== B3KM89 cDNA FLJ10528 fis, clone NT2RP2000943, highly similar to Protein transport protein Sec24D in Homo sapiens ==

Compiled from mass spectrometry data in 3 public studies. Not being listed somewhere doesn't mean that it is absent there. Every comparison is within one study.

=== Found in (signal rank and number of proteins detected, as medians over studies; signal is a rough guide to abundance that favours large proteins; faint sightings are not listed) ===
• gingival fibroblasts (Homo sapiens with Human alphaherpesvirus 1) | no. 960 of 5200 (1 study)
• blood platelets | no. 1300 of 4100 (1 study)
• T24 cells | no. 2400 of 5700 (1 study)